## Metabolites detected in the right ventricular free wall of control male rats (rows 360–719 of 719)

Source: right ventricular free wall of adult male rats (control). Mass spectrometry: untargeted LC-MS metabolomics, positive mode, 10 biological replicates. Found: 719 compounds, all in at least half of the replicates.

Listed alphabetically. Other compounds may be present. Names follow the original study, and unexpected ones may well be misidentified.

Indoleacetylglycine; Indoleacrylic acid; Indolelactic acid; Indolepropionic acid; Indoxyl sulfate; Inosine; Inositol 1-phosphate; Isocitric acid; Isoleucine; Isoleucylglycine; Isovalerylglycine; Itaconic acid; Kynurenic acid; Kynurenine; LacCer 18:1;O2/16:0; Lactic acid; Lactobacillic acid; Leucine; Leucylglutamine (tentative); Leucylglycine.
Linoleic acid; Linoleoyl ethanolamide; Linoleoylcholine (tentative); LPC 0:0/16:0 (tentative); LPC 16:0; LPC 16:1 (tentative); LPC 18:0; LPC 18:1; LPC 18:2; LPC 18:3 (tentative); LPC 20:4 (tentative); LPC 24:0; LPC P-16:0 (tentative); LPE 16:0; LPE 18:0; LPE 18:0 (tentative); LPE 18:1; LPE 18:2 (tentative); LPE 20:4 (tentative); LPE P-16:0 (tentative).
LPE P-18:0 (tentative); LPE P-18:1 (tentative); LPG 16:0 (tentative); LPG 18:0; LPG 18:1 (tentative); LPG 18:2 (tentative); LPI 16:0 (tentative); LPI 18:0; LPI 18:1; LPI 18:2 (tentative); LPI 20:4 (tentative); LPS 18:0 (tentative); LPS 18:1; LPS 18:2 (tentative); Lysine; Lyxonic acid; Malic acid; Malonic acid; Maltitol or Lactitol or Cellobiitol or Palatinitol; Maltopentaose.
Maltose; Maltotetraose; Maltotriose; Mannitol or Sorbitol; Mannonic acid (tentative); Mannose; Mannose 6-phosphate; Mead acid; Methionine; Methionine sulfoxide; Methyl 4-hydroxybenzoate sulfate; Methyl glucopyranoside; Methylguanidine; Methylmalonic acid; Methylphosphate; Methylsuccinic acid; MG 14:0; MG 15:0; MG 16:0; MG 16:1 (tentative).
MG 18:1; MG 18:2; MG 18:3; MG 20:2; MG 20:3; MG 20:3 (tentative); MG 20:4; MG 22:6; MG 22:6 (tentative); myo-Inositol; Myristic acid; N,N,N-Trimethyl-alanylproline betaine; N,N-Dimethyl-Pro-Pro; N,N-Dimethylalanine; N-Acetyl-1-methylhistidine (tentative); N-Acetyl-beta-alanine; N-Acetylalanine; N-Acetylarginine; N-Acetylasparagine; N-Acetylaspartic acid.
N-Acetylaspartylglutamic acid; N-Acetylcarnosine; N-Acetylcitrulline; N-Acetylglucosamine 1-phosphate; N-Acetylglucosamine 6-phosphate; N-Acetylglucosamine or N-Acetylgalactosamine; N-Acetylglucosaminylasparagine; N-Acetylglutamic acid; N-Acetylglutamine; N-Acetylglycine; N-Acetylhistamine; N-Acetylisoleucine; N-Acetylisoputreanine; N-Acetylkynurenine; N-Acetylleucine; N-Acetylmethionine; N-Acetylmethionine sulfoxide; N-Acetylneuraminic acid; N-Acetylphenylalanine; N-Acetylserine.
N-Acetyltaurine; N-Acetylthreonine; N-Acetyltryptophan; N-Acetyltyrosine; N-Arachidonoyltaurine; N-delta-Acetylornithine; N-Formylmethionine; N-Formylphenylalanine; N-Glycolylneuraminic acid; N-Linoleoyltaurine (tentative); N-Methyl-GABA; N-Methylalanine; N-Methylproline; N-Myristoyltaurine (tentative); N-Oleoyltaurine; N-Palmitoylglycine; N-Palmitoyltaurine; N-Stearoyltaurine; N1-Acetylspermidine or N8-Acetylspermidine; N1-Methyl-2-pyridone-5-carboxamide.
N4-Acetylcytidine; N6,N6,N6-Trimethyllysine; N6-Acetyllysine; N6-Carboxymethyllysine; N6-Methyllysine; N6-Succinyladenosine; NAD+; NADH; Nicotinamide; Nicotinamide riboside; NMN; Nonadecanoic acid; O-Methyltyrosine; O-Sulfotyrosine; o-Tyrosine; Octadecenedioic acid; Oleic acid or Vaccenic acid; Oleoyl ethanolamide; Oleoylcholine; Ophthalmic acid.
Ornithine; Orotic acid; Orotidine; Oxalic acid; Oxindolylalanine; p-Cresol glucuronide (tentative); p-Cresol sulfate; Palmitic acid; Palmitoleic acid; Palmitoyl ethanolamide; Palmitoyl-CoA; Palmitoylcholine; Pantetheine; Pantothenic acid; PC 14:0/16:0; PC 14:0/20:4 (tentative); PC 16:0/16:0; PC 16:0/16:1 (tentative); PC 16:0/18:0; PC 16:0/18:1.
PC 16:0/18:2; PC 16:0/20:4; PC 16:0/22:6; PC 16:1/18:3 (tentative); PC 18:0/18:1; PC 18:0/18:2 (tentative); PC 18:0/20:4; PC 18:0/22:6; PC 18:1/18:2 (tentative); PC 18:1/22:6 (tentative); PC 18:2/18:2; PC 18:2/18:3 (tentative); PC 18:2/20:4 (tentative); PC P-16:0/16:0 (tentative); PC P-16:0/18:1 (tentative); PC P-16:0/18:2 (tentative); PC P-16:0/20:4 (tentative); PE 16:0/18:1; PE 16:0/18:2; PE 16:0/20:4 (tentative).
PE 16:0/22:6 (tentative); PE 16:0_16:0 (tentative); PE 16:0_18:0 (tentative); PE 18:0/18:1; PE 18:0/18:2 (tentative); PE 18:0/20:4; PE 18:0/22:6 (tentative); PE 18:1/18:2 (tentative); PE 18:1/20:4 (tentative); PE 18:1/22:6 (tentative); PE 18:2/20:4 (tentative); PE 18:2_18:2 (tentative); PE P-16:0/18:1 (tentative); PE P-16:0/18:2 (tentative); PE P-16:0/20:4 (tentative); PE P-18:0/18:1; PE P-18:0/18:2 (tentative); PE P-18:0/20:4 (tentative); Pentadecanoic acid; PG 16:0_16:0.
PG 16:0_18:1; PG 16:0_18:2; PG 18:0/18:1; PG 18:0_18:2 (tentative); Phe-Ala; Phe-Gly; Phenol sulfate; Phenylacetylglycine; Phenylalanine; Phenyllactic acid; Phosphate; Phosphocholine; Phosphocreatine; Phosphoenolpyruvic acid; Phosphoethanolamine; Phosphopantetheine; PI 16:0/18:1 (tentative); PI 16:0/18:2; PI 16:0/20:4 (tentative); PI 18:0/18:2.
PI 18:0/20:4; PI 18:1/20:4 (tentative); Pipecolic acid; Proline; Prolylglycine; Prolylhydroxyproline; PS 18:0/20:4; PS 18:0_18:1; Pseudouridine; Putrescine; Pyridoxal; Pyridoxal 5'-phosphate; Pyridoxamine; Pyridoxamine 5'-phosphate; Pyroglutamic acid; Pyruvic acid; Quinolinic acid; Retinol; Ribitol; Riboflavin.
Ribonic acid; Ribose; Ribose 1-phosphate; Ribulose 5-phosphate; Ribulose or Xylulose; S-(1,2-Dicarboxyethyl)glutathione; S-Adenosylhomocysteine; S-Adenosylmethionine; S-Lactoylglutathione; S-Methylcysteine; S-Methylglutathione; S-Methylmethionine; Sebacic acid; Sedoheptulose; Sedoheptulose 7-phosphate; Serine; Serotonin; SM 18:0;O2/16:0 (tentative); SM 18:0;O2/22:0 (tentative); SM 18:1;O2/14:0 or SM 16:1;O2/16:0 (tentative).
SM 18:1;O2/16:0;O; SM 18:1;O2/18:0; SM 18:1;O2/18:1 or SM 18:2;O2/18:0; SM 18:1;O2/22:0 (tentative); SM 18:1;O2/22:1 or SM 18:2;O2/22:0 or SM 16:1;O2/24:1 (tentative); SM 18:1;O2/23:0 (tentative); SM 18:1;O2/24:0; SM 18:1;O2/24:1 or SM 18:2;O2/24:0 (tentative); SM 18:2;O2/16:0 or SM 18:1;O2/16:1 (tentative); SM 18:2;O2/23:1 (tentative); SM 18:2;O2/24:2 (tentative); SM 33:1;O2 (tentative); SM 34:1;O2; SM 35:1;O2; SM 36:0;O2 (tentative); SM 37:1;O2 (tentative); SM 38:0;O2 (tentative); SM 38:1;O2 (tentative); SM 38:2;O2 (tentative); SM 39:1;O2 (tentative).
SM 39:2;O2 (tentative); SM 40:3;O2 (tentative); SM 41:2;O2 (tentative); SM 42:3;O2 (tentative); SM 43:1;O2 (tentative); Spermidine; Spermine; Sphingadienine; Sphinganine; Sphingosine; Sphingosine 1-phosphate; Stachydrine; Stearic acid; Stearidonic acid; Stearoyl ethanolamide; Succinic acid; Succinoyltaurine; Succinylcarnitine; Sucrose; Sulfate (tentative).
Tartronic acid; Taurine; Tauro-alpha-muricholic acid; Taurochenodeoxycholic acid; Taurocholic acid; Taurocyamine; Taurohyodeoxycholic acid; Tauromuricholic acid; Thiamine; Thiamine monophosphate; Thiamine pyrophosphate; Thioproline; Threonic acid; Threonine; Thymidine; Thymine; Tiglylcarnitine; Trigonelline; Trimethylamine N-oxide; Tryptophan.
Tyrosine; Tyrosylglycine; UDP; UDP-galactose; UDP-glucose; UDP-glucuronic acid; UDP-N-acetylglucosamine or UDP-N-acetylgalactosamine; UMP; Uracil; Urea; Uric acid; Uridine; Ursodeoxycholic acid; UTP; Valine; Valylglycine; Valylleucine; Xanthine; Xanthosine; Xylulose 5-phosphate.